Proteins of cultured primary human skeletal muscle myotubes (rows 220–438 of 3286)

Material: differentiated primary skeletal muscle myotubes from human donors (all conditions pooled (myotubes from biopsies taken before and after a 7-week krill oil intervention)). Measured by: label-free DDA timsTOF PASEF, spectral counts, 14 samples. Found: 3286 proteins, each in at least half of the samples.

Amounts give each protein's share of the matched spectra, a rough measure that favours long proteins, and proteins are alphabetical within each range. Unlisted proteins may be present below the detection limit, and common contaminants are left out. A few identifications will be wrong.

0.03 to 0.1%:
- ACAA1 [P09110]
- ACADVL [P49748]
- ACAT1 [P24752]
- ACO1 [P21399]
- ACSL1 [P33121]
- ACSL3 [O95573]
- ADD1 [P35611]
- ADD3 [Q9UEY8]
- ADH1B [P00325]
- ADH5 [P11766]
- AHCYL1 [O43865]
- AKR1A1 [P14550]
- AKR1B1 [P15121]
- ALCAM [Q13740]
- ALDH18A1 [P54886]
- ALDH1A1 [P00352]
- ALDH2 [P05091]
- ALDH9A1 [P49189]
- ANKFY1 [Q9P2R3]
- AP2M1 [Q96CW1]
- AP3B1 [O00203]
- ARCN1 [P48444]
- ARHGAP1 [Q07960]
- ASPH [Q12797]
- ATL3 [Q6DD88]
- ATP6V1B2 [P21281]
- BAG3 [O95817]
- CACNA2D1 [P54289]
- CAD [P27708]
- CAPN1 [P07384]
- CAPZA1 [P52907]
- CAPZB [P47756]
- CAST [P20810]
- CAVIN1 [Q6NZI2]
- CCT6A [P40227]
- CES1 [P23141]
- CLIC1 [O00299]
- CNN2 [Q99439]
- COMT [P21964]
- COPS4 [Q9BT78]
- CTNNB1 [P35222]
- CTTN [Q14247]
- CUL3 [Q13618]
- CYFIP1 [Q7L576]
- DAB2 [P98082]
- DARS1 [P14868]
- DDB1 [Q16531]
- DDOST [P39656]
- DDX1 [Q92499]
- DDX17 [Q92841]
- DDX3X [O00571]
- DES [P17661]
- DNM2 [P50570]
- DPP3 [Q9NY33]
- DSTN [P60981]
- DYNC1LI2 [O43237]
- EEF1G [P26641]
- EFTUD2 [Q15029]
- EIF2S1 [P05198]
- EIF2S3 [P41091]
- EIF3A [Q14152]
- EIF3B [P55884]
- EIF3L [Q9Y262]
- EIF4A2 [Q14240]
- EPB41L2 [O43491]
- EPHX1 [P07099]
- ESYT2 [A0FGR8]
- ETFA [P13804]
- FAM114A1 [Q8IWE2]
- FAP [Q12884]
- FKBP10 [Q96AY3]
- FLOT1 [O75955]
- FSCN1 [Q16658]
- GAA [P10253]
- GART [P22102]
- GBE1 [Q04446]
- GDI1 [P31150]
- GFPT1 [Q06210]
- GFPT2 [O94808]
- GLG1 [Q92896]
- GLS [O94925]
- GLUD1 [P00367]
- GNAI2 [P04899]
- GNB1 [P62873]
- GNS [P15586]
- GOLGB1 [Q14789]
- GPD2 [P43304]
- GSTP1 [P09211]
- HADHB [P55084]
- HNRNPA2B1 [P22626]
- HNRNPH1 [P31943]
- HNRNPK [P61978]
- HSPH1 [Q92598]
- IARS2 [Q9NSE4]
- IDH1 [O75874]
- IGF2R [P11717]
- ILVBL [A1L0T0]
- ITGB1 [P05556]
- KARS1 [Q15046]
- KPNB1 [Q14974]
- LAMB2 [P55268]
- LETM1 [O95202]
- LIMA1 [Q9UHB6]
- LMNB2 [Q03252]
- LONP1 [P36776]
- LTA4H [P09960]
- MDH1 [P40925]
- MTHFD1 [P11586]
- MYL6 [P60660]
- MYO1B [O43795]
- MYO1E [Q12965]
- NAGK [Q9UJ70]
- NAMPT [P43490]
- NAPA [P54920]
- NDUFS1 [P28331]
- NIBAN2 [Q96TA1]
- NIT2 [Q9NQR4]
- NOP56 [O00567]
- NPM1 [P06748]
- NSF [P46459]
- OGDH [Q02218]
- OXCT1 [P55809]
- P4HA1 [P13674]
- P4HA2 [O15460]
- PABPC1 [P11940]
- PAICS [P22234]
- PALM2AKAP2 [Q9Y2D5]
- PAPSS2 [O95340]
- PARK7 [Q99497]
- PCBP1 [Q15365]
- PCK2 [Q16822]
- PDLIM5 [Q96HC4]
- PGD [P52209]
- PITRM1 [Q5JRX3]
- PLAA [Q9Y263]
- PLIN2 [Q99541]
- PLOD1 [Q02809]
- PLOD2 [O00469]
- POR [P16435]
- PPIB [P23284]
- PRPS1 [P60891]
- PSMA6 [P60900]
- PSMB5 [P28074]
- PSMC2 [P35998]
- PSMC3 [P17980]
- PSMC4 [P43686]
- PSMC5 [P62195]
- PSMD12 [O00232]
- PTGIS [Q16647]
- PTGR1 [Q14914]
- RAB1A [P62820]
- RAB5C [P51148]
- RAB7A [P51149]
- RACK1 [P63244]
- RANBP2 [P49792]
- RNPEP [Q9H4A4]
- RPL3 [P39023]
- RPL7A [P62424]
- RPLP0 [P05388]
- RPLP2 [P05387]
- RPS2 [P15880]
- RPS3 [P23396]
- RPS3A [P61247]
- RPSA [P08865]
- RUVBL1 [Q9Y265]
- RUVBL2 [Q9Y230]
- SAMHD1 [Q9Y3Z3]
- SAR1A [Q9NR31]
- SARS1 [P49591]
- SCFD1 [Q8WVM8]
- SCP2 [P22307]
- SDHA [P31040]
- SEC24C [P53992]
- SEC24D [O94855]
- SEPTIN11 [Q9NVA2]
- SEPTIN2 [Q15019]
- SEPTIN7 [Q16181]
- SFXN3 [Q9BWM7]
- SKIC3 [Q6PGP7]
- SLC25A12 [O75746]
- SLC25A3 [Q00325]
- SNRNP200 [O75643]
- SNX9 [Q9Y5X1]
- SOD2 [P04179]
- SRP68 [Q9UHB9]
- STIP1 [P31948]
- SYNCRIP [O60506]
- TAGLN [Q01995]
- TAGLN2 [P37802]
- TARS1 [P26639]
- TES [Q9UGI8]
- THBS1 [P07996]
- TMEM43 [Q9BTV4]
- TNPO1 [Q92973]
- TOMM70 [O94826]
- TPM2 [P07951]
- TPP2 [P29144]
- TPR [P12270]
- TRIM28 [Q13263]
- TUBB3 [Q13509]
- TUBB6 [Q9BUF5]
- TUFM [P49411]
- UAP1 [Q16222]
- UCHL1 [P09936]
- UPF1 [Q92900]
- UQCRC2 [P22695]
- USP14 [P54578]
- USP5 [P45974]
- USP9X [Q93008]
- UTRN [P46939]
- VAT1 [Q99536]
- VDAC2 [P45880]
- VDAC3 [Q9Y277]
- VPS35 [Q96QK1]
- WASHC5 [Q12768]
- XRCC6 [P12956]
- YARS1 [P54577]
- YWHAE [P62258]
- YWHAZ [P63104]